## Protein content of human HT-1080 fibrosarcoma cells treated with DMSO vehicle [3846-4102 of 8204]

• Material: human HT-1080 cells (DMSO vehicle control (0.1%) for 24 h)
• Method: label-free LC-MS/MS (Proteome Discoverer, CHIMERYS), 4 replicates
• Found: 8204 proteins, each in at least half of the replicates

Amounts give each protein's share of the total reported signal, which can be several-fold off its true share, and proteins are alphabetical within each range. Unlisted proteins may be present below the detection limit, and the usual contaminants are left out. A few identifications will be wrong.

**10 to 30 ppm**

| gene name | protein id | description |
| --- | --- | --- |
| ACP2 | P11117 | Lysosomal acid phosphatase |
| ADISSP | Q9GZN8 | Adipose-secreted signaling protein |
| AGPAT3 | Q9NRZ7 | 1-acyl-sn-glycerol-3-phosphate acyltransferase gamma |
| AGTRAP | Q6RW13 | Type-1 angiotensin II receptor-associated protein |
| AKAP11 | Q9UKA4 | A-kinase anchor protein 11 |
| AKAP9 | Q99996 | A-kinase anchor protein 9 |
| ALKBH5 | Q6P6C2 | RNA demethylase ALKBH5 |
| ANKMY2 | Q8IV38 | Ankyrin repeat and MYND domain-containing protein 2 |
| ANTXR1 | Q9H6X2 | Anthrax toxin receptor 1 |
| AP1S1 | P61966 | AP-1 complex subunit sigma-1A |
| ARHGAP4 | P98171 | Rho GTPase-activating protein 4 |
| ARHGAP5 | Q13017 | Rho GTPase-activating protein 5 |
| ARID4B | Q4LE39 | AT-rich interactive domain-containing protein 4B |
| ARIH2 | O95376 | E3 ubiquitin-protein ligase ARIH2 |
| ARL6IP4 | Q66PJ3 | ADP-ribosylation factor-like protein 6-interacting protein 4 |
| ARPIN | Q7Z6K5 | Arpin |
| ASPM | Q8IZT6 | Abnormal spindle-like microcephaly-associated protein |
| ATE1 | O95260 | Arginyl-tRNA--protein transferase 1 |
| ATP5MJ | P56378 | ATP synthase F(0) complex subunit j, mitochondrial |
| B4GALT1 | P15291 | Beta-1,4-galactosyltransferase 1 |
| BID | P55957 | BH3-interacting domain death agonist |
| BIN3 | Q9NQY0 | Bridging integrator 3 |
| BMI1 | P35226 | Polycomb complex protein BMI-1 |
| C2orf49 | Q9BVC5 | Ashwin |
| CAMSAP2 | Q08AD1 | Calmodulin-regulated spectrin-associated protein 2 |
| CBS | P35520 | Cystathionine beta-synthase |
| CCDC134 | Q9H6E4 | Coiled-coil domain-containing protein 134 |
| CCNB1 | P14635 | G2/mitotic-specific cyclin-B1 |
| CDK5RAP1 | Q96SZ6 | Mitochondrial tRNA methylthiotransferase CDK5RAP1 |
| CFAP298 | P57076 | Cilia- and flagella-associated protein 298 |
| CHAC2 | Q8WUX2 | Glutathione-specific gamma-glutamylcyclotransferase 2 |
| CHCHD4 | Q8N4Q1 | Mitochondrial intermembrane space import and assembly protein 40 |
| CLTCL1 | P53675 | Clathrin heavy chain 2 |
| CNOT7 | Q9UIV1 | CCR4-NOT transcription complex subunit 7 |
| COA6 | Q5JTJ3 | Cytochrome c oxidase assembly factor 6 homolog |
| COL4A1 | P02462 | Collagen alpha-1(IV) chain |
| COMMD2 | Q86X83 | COMM domain-containing protein 2 |
| COX7C | P15954 | Cytochrome c oxidase subunit 7C, mitochondrial |
| CPNE2 | Q96FN4 | Copine-2 |
| CPNE8 | Q86YQ8 | Copine-8 |
| CREBBP | Q92793 | CREB-binding protein |
| CRIM1 | Q9NZV1 | Cysteine-rich motor neuron 1 protein |
| CRYZL1 | O95825 | Quinone oxidoreductase-like protein 1 |
| CST3 | P01034 | Cystatin-C |
| CWC25 | Q9NXE8 | Pre-mRNA-splicing factor CWC25 homolog |
| DAXX | Q9UER7 | Death domain-associated protein 6 |
| DCP1A | Q9NPI6 | mRNA-decapping enzyme 1A |
| DHX32 | Q7L7V1 | Putative pre-mRNA-splicing factor ATP-dependent RNA helicase DHX32 |
| DNAJC5 | Q9H3Z4 | DnaJ homolog subfamily C member 5 |
| DNPH1 | O43598 | 5-hydroxymethyl-dUMP N-hydrolase |
| DOCK1 | Q14185 | Dedicator of cytokinesis protein 1 |
| DPCD | Q9BVM2 | Protein DPCD |
| DUS3L | Q96G46 | tRNA-dihydrouridine(47) synthase [NAD(P)(+)]-like |
| DUSP11 | O75319 | RNA/RNP complex-1-interacting phosphatase |
| EFR3A | Q14156 | Protein EFR3 homolog A |
| EI24 | O14681 | Etoposide-induced protein 2.4 homolog |
| EIPR1 | Q53HC9 | EARP and GARP complex-interacting protein 1 |
| EPM2AIP1 | Q7L775 | EPM2A-interacting protein 1 |
| ETFDH | Q16134 | Electron transfer flavoprotein-ubiquinone oxidoreductase, mitochondrial |
| FAM111A | Q96PZ2 | Serine protease FAM111A |
| FAM136A | Q96C01 | Protein FAM136A |
| FARS2 | O95363 | Phenylalanine--tRNA ligase, mitochondrial |
| FAS | P25445 | Tumor necrosis factor receptor superfamily member 6 |
| FBXL2 | Q9UKC9 | F-box/LRR-repeat protein 2 |
| FLI1 | Q01543 | Friend leukemia integration 1 transcription factor |
| FNTA | P49354 | Protein farnesyltransferase/geranylgeranyltransferase type-1 subunit alpha |
| FOSL1 | P15407 | Fos-related antigen 1 |
| FTCD | O95954 | Formimidoyltransferase-cyclodeaminase |
| GAA | P10253 | Lysosomal alpha-glucosidase |
| GINS1 | Q14691 | DNA replication complex GINS protein PSF1 |
| GMPPA | Q96IJ6 | Mannose-1-phosphate guanylyltransferase regulatory subunit alpha |
| GNAQ | P50148 | Guanine nucleotide-binding protein G(q) subunit alpha |
| GNB3 | P16520 | Guanine nucleotide-binding protein G(I)/G(S)/G(T) subunit beta-3 |
| GOLGA7 | Q7Z5G4 | Golgin subfamily A member 7 |
| GSK3A | P49840 | Glycogen synthase kinase-3 alpha |
| GTF2A1 | P52655 | Transcription initiation factor IIA subunit 1 |
| GTF2E1 | P29083 | General transcription factor IIE subunit 1 |
| GTF2E2 | P29084 | Transcription initiation factor IIE subunit beta |
| GTF2H3 | Q13889 | General transcription factor IIH subunit 3 |
| HAGH | Q16775 | Hydroxyacylglutathione hydrolase, mitochondrial |
| HAUS5 | O94927 | HAUS augmin-like complex subunit 5 |
| HEATR5B | Q9P2D3 | HEAT repeat-containing protein 5B |
| HEBP2 | Q9Y5Z4 | Heme-binding protein 2 |
| HELZ2 | Q9BYK8 | 3'-5' exoribonuclease HELZ2 |
| HIF1AN | Q9NWT6 | Hypoxia-inducible factor 1-alpha inhibitor |
| HLA-B | P01889 | HLA class I histocompatibility antigen, B alpha chain |
| HMBS | P08397 | Porphobilinogen deaminase |
| HMCES | Q96FZ2 | Abasic site processing protein HMCES |
| HMGN1 | P05114 | Non-histone chromosomal protein HMG-14 |
| HOMER3 | Q9NSC5 | Homer protein homolog 3 |
| HPF1 | Q9NWY4 | Histone PARylation factor 1 |
| HSP90AA4P | Q58FG1 | Putative heat shock protein HSP 90-alpha A4 |
| HYPK | Q9NX55 | Huntingtin-interacting protein K |
| IGBP1 | P78318 | Immunoglobulin-binding protein 1 |
| IL1B | P01584 | Interleukin-1 beta |
| INO80 | Q9ULG1 | Chromatin-remodeling ATPase INO80 |
| INTS5 | Q6P9B9 | Integrator complex subunit 5 |
| ISCU | Q9H1K1 | Iron-sulfur cluster assembly enzyme ISCU |
| JAK1 | P23458 | Tyrosine-protein kinase JAK1 |
| JMJD1C | Q15652 | Probable JmjC domain-containing histone demethylation protein 2C |
| KCTD12 | Q96CX2 | BTB/POZ domain-containing protein KCTD12 |
| KIAA0319L | Q8IZA0 | Dyslexia-associated protein KIAA0319-like protein |
| KIAA1217 | Q5T5P2 | Sickle tail protein homolog |
| KIAA2013 | Q8IYS2 | Uncharacterized protein KIAA2013 |
| KIF1B | O60333 | Kinesin-like protein KIF1B |
| KLB | Q86Z14 | Beta-klotho |
| KMT2B | Q9UMN6 | Histone-lysine N-methyltransferase 2B |
| LACTB2 | Q53H82 | Endoribonuclease LACTB2 |
| LONP2 | Q86WA8 | Lon protease homolog 2, peroxisomal |
| LPCAT4 | Q643R3 | Lysophospholipid acyltransferase LPCAT4 |
| LRCH3 | Q96II8 | DISP complex protein LRCH3 |
| LRRFIP2 | Q9Y608 | Leucine-rich repeat flightless-interacting protein 2 |
| LRSAM1 | Q6UWE0 | E3 ubiquitin-protein ligase LRSAM1 |
| LZTFL1 | Q9NQ48 | Leucine zipper transcription factor-like protein 1 |
| MAN1A2 | O60476 | Mannosyl-oligosaccharide 1,2-alpha-mannosidase IB |
| MANBA | O00462 | Beta-mannosidase |
| MAP2K4 | P45985 | Dual specificity mitogen-activated protein kinase kinase 4 |
| MAPK3 | P27361 | Mitogen-activated protein kinase 3 |
| MARCKSL1 | P49006 | MARCKS-related protein |
| MAVS | Q7Z434 | Mitochondrial antiviral-signaling protein |
| MCFD2 | Q8NI22 | Multiple coagulation factor deficiency protein 2 |
| MECP2 | P51608 | Methyl-CpG-binding protein 2 |
| MED27 | Q6P2C8 | Mediator of RNA polymerase II transcription subunit 27 |
| MEN1 | O00255 | Menin |
| MICAL3 | Q7RTP6 | [F-actin]-monooxygenase MICAL3 |
| MKLN1 | Q9UL63 | Muskelin |
| MORF4L2 | Q15014 | Mortality factor 4-like protein 2 |
| MRPS33 | Q9Y291 | Small ribosomal subunit protein mS33 |
| MVB12A | Q96EY5 | Multivesicular body subunit 12A |
| MVK | Q03426 | Mevalonate kinase |
| MYCBP | Q99417 | c-Myc-binding protein |
| MYO19 | Q96H55 | Unconventional myosin-XIX |
| MYO5B | Q9ULV0 | Unconventional myosin-Vb |
| MYO9B | Q13459 | Unconventional myosin-IXb |
| NDUFAF1 | Q9Y375 | Complex I intermediate-associated protein 30, mitochondrial |
| NECAP1 | Q8NC96 | Adaptin ear-binding coat-associated protein 1 |
| NEK7 | Q8TDX7 | Serine/threonine-protein kinase Nek7 |
| NFAT5 | O94916 | Nuclear factor of activated T-cells 5 |
| NMI | Q13287 | N-myc-interactor |
| NMNAT1 | Q9HAN9 | Nicotinamide/nicotinic acid mononucleotide adenylyltransferase 1 |
| NRAS | P01111 | GTPase NRas |
| NRDE2 | Q9H7Z3 | Nuclear exosome regulator NRDE2 |
| NT5C | Q8TCD5 | 5'(3')-deoxyribonucleotidase, cytosolic type |
| NUDT16L1 | Q9BRJ7 | Tudor-interacting repair regulator protein |
| OXNAD1 | Q96HP4 | Oxidoreductase NAD-binding domain-containing protein 1 |
| OXSM | Q9NWU1 | 3-oxoacyl-[acyl-carrier-protein] synthase, mitochondrial |
| PALMD | Q9NP74 | Palmdelphin |
| PARP2 | Q9UGN5 | Poly [ADP-ribose] polymerase 2 |
| PDK1 | Q15118 | [Pyruvate dehydrogenase (acetyl-transferring)] kinase isozyme 1, mitochondrial |
| PEG10 | Q86TG7 | Retrotransposon-derived protein PEG10 |
| PFDN4 | Q9NQP4 | Prefoldin subunit 4 |
| PHRF1 | Q9P1Y6 | PHD and RING finger domain-containing protein 1 |
| PIKFYVE | Q9Y2I7 | 1-phosphatidylinositol 3-phosphate 5-kinase |
| PIP4K2C | Q8TBX8 | Phosphatidylinositol 5-phosphate 4-kinase type-2 gamma |
| PLCB4 | Q15147 | 1-phosphatidylinositol 4,5-bisphosphate phosphodiesterase beta-4 |
| PLEKHG3 | A1L390 | Pleckstrin homology domain-containing family G member 3 |
| PNPLA2 | Q96AD5 | Patatin-like phospholipase domain-containing protein 2 |
| POLG2 | Q9UHN1 | DNA polymerase subunit gamma-2 |
| POLR2I | P36954 | DNA-directed RNA polymerase II subunit RPB9 |
| POLR3D | P05423 | DNA-directed RNA polymerase III subunit RPC4 |
| PPL | O60437 | Periplakin |
| PPP2R3A | Q06190 | Serine/threonine-protein phosphatase 2A regulatory subunit B'' subunit alpha |
| PQBP1 | O60828 | Polyglutamine-binding protein 1 |
| PSMD9 | O00233 | 26S proteasome non-ATPase regulatory subunit 9 |
| PTCD1 | O75127 | Pentatricopeptide repeat-containing protein 1, mitochondrial |
| Q6ZSR9 | Q6ZSR9 | Uncharacterized protein FLJ45252 |
| QSER1 | Q2KHR3 | Glutamine and serine-rich protein 1 |
| QTRT1 | Q9BXR0 | Queuine tRNA-ribosyltransferase catalytic subunit 1 |
| RAB24 | Q969Q5 | Ras-related protein Rab-24 |
| RAB8A | P61006 | Ras-related protein Rab-8A |
| RAI1 | Q7Z5J4 | Retinoic acid-induced protein 1 |
| RANBP9 | Q96S59 | Ran-binding protein 9 |
| RAPH1 | Q70E73 | Ras-associated and pleckstrin homology domains-containing protein 1 |
| RASA3 | Q14644 | Ras GTPase-activating protein 3 |
| RELCH | Q9P260 | RAB11-binding protein RELCH |
| RHBDF2 | Q6PJF5 | Inactive rhomboid protein 2 |
| RINT1 | Q6NUQ1 | RAD50-interacting protein 1 |
| RIOK2 | Q9BVS4 | Serine/threonine-protein kinase RIO2 |
| RIPOR1 | Q6ZS17 | Rho family-interacting cell polarization regulator 1 |
| RNGTT | O60942 | mRNA-capping enzyme |
| RP2 | O75695 | Protein XRP2 |
| RTN4IP1 | Q8WWV3 | NAD(P)H oxidoreductase RTN4IP1, mitochondrial |
| RUNX3 | Q13761 | Runt-related transcription factor 3 |
| SCAF4 | O95104 | SR-related and CTD-associated factor 4 |
| SCD5 | Q86SK9 | Stearoyl-CoA desaturase 5 |
| SCML2 | Q9UQR0 | Sex comb on midleg-like protein 2 |
| SEL1L | Q9UBV2 | Protein sel-1 homolog 1 |
| SHTN1 | A0MZ66 | Shootin-1 |
| SLC25A20 | O43772 | Mitochondrial carnitine/acylcarnitine carrier protein |
| SNTB1 | Q13884 | Beta-1-syntrophin |
| SPAG5 | Q96R06 | Sperm-associated antigen 5 |
| SPATA20 | Q8TB22 | Spermatogenesis-associated protein 20 |
| SPG21 | Q9NZD8 | Maspardin |
| SPTY2D1 | Q68D10 | Protein SPT2 homolog |
| STAMBP | O95630 | STAM-binding protein |
| STAT2 | P52630 | Signal transducer and activator of transcription 2 |
| STC1 | P52823 | Stanniocalcin-1 |
| STK4 | Q13043 | Serine/threonine-protein kinase 4 |
| STRIP1 | Q5VSL9 | Striatin-interacting protein 1 |
| STX10 | O60499 | Syntaxin-10 |
| STX6 | O43752 | Syntaxin-6 |
| SUDS3 | Q9H7L9 | Sin3 histone deacetylase corepressor complex component SDS3 |
| SUMF1 | Q8NBK3 | Formylglycine-generating enzyme |
| SYNE1 | Q8NF91 | Nesprin-1 |
| SYNGR2 | O43760 | Synaptogyrin-2 |
| TAF4 | O00268 | Transcription initiation factor TFIID subunit 4 |
| TAOK1 | Q7L7X3 | Serine/threonine-protein kinase TAO1 |
| TBC1D10B | Q4KMP7 | TBC1 domain family member 10B |
| TDRD3 | Q9H7E2 | Tudor domain-containing protein 3 |
| TERF2IP | Q9NYB0 | Telomeric repeat-binding factor 2-interacting protein 1 |
| THG1L | Q9NWX6 | Probable tRNA(His) guanylyltransferase |
| TIMM17B | O60830 | Mitochondrial import inner membrane translocase subunit Tim17-B |
| TJAP1 | Q5JTD0 | Tight junction-associated protein 1 |
| TMED1 | Q13445 | Transmembrane emp24 domain-containing protein 1 |
| TMEM192 | Q8IY95 | Transmembrane protein 192 |
| TMEM245 | Q9H330 | Transmembrane protein 245 |
| TMEM41B | Q5BJD5 | Transmembrane protein 41B |
| TNRC6A | Q8NDV7 | Trinucleotide repeat-containing gene 6A protein |
| TNRC6B | Q9UPQ9 | Trinucleotide repeat-containing gene 6B protein |
| TOP3A | Q13472 | DNA topoisomerase 3-alpha |
| TOP3B | O95985 | DNA topoisomerase 3-beta-1 |
| TOR3A | Q9H497 | Torsin-3A |
| TOX4 | O94842 | TOX high mobility group box family member 4 |
| TP53I3 | Q53FA7 | Quinone oxidoreductase PIG3 |
| TPMT | P51580 | Thiopurine S-methyltransferase |
| TRABD | Q9H4I3 | TraB domain-containing protein |
| TRAPPC8 | Q9Y2L5 | Trafficking protein particle complex subunit 8 |
| TRIM26 | Q12899 | Tripartite motif-containing protein 26 |
| TRIP10 | Q15642 | Cdc42-interacting protein 4 |
| TSC2 | P49815 | Tuberin |
| TSC22D2 | O75157 | TSC22 domain family protein 2 |
| TTC38 | Q5R3I4 | Tetratricopeptide repeat protein 38 |
| TTI1 | O43156 | TELO2-interacting protein 1 homolog |
| TUBGCP4 | Q9UGJ1 | Gamma-tubulin complex component 4 |
| TUT7 | Q5VYS8 | Terminal uridylyltransferase 7 |
| UBIAD1 | Q9Y5Z9 | UbiA prenyltransferase domain-containing protein 1 |
| UQCRB | P14927 | Cytochrome b-c1 complex subunit 7 |
| UQCRQ | O14949 | Cytochrome b-c1 complex subunit 8 |
| URM1 | Q9BTM9 | Ubiquitin-related modifier 1 |
| USP25 | Q9UHP3 | Ubiquitin carboxyl-terminal hydrolase 25 |
| USP28 | Q96RU2 | Ubiquitin carboxyl-terminal hydrolase 28 |
| USP42 | Q9H9J4 | Ubiquitin carboxyl-terminal hydrolase 42 |
| VAV2 | P52735 | Guanine nucleotide exchange factor VAV2 |
| VLDLR | P98155 | Very low-density lipoprotein receptor |
| VMP1 | Q96GC9 | Vacuole membrane protein 1 |
| VPS26B | Q4G0F5 | Vacuolar protein sorting-associated protein 26B |
| VPS26C | O14972 | Vacuolar protein sorting-associated protein 26C |
| VPS51 | Q9UID3 | Vacuolar protein sorting-associated protein 51 homolog |
| VTI1B | Q9UEU0 | Vesicle transport through interaction with t-SNAREs homolog 1B |
| WAC | Q9BTA9 | WW domain-containing adapter protein with coiled-coil |
| YIPF5 | Q969M3 | Protein YIPF5 |
| ZBTB7A | O95365 | Zinc finger and BTB domain-containing protein 7A |
| ZDHHC5 | Q9C0B5 | Palmitoyltransferase ZDHHC5 |
| ZFYVE16 | Q7Z3T8 | Zinc finger FYVE domain-containing protein 16 |
| ZMYM1 | Q5SVZ6 | Zinc finger MYM-type protein 1 |
| ZNF592 | Q92610 | Zinc finger protein 592 |
| ZWILCH | Q9H900 | Protein zwilch homolog |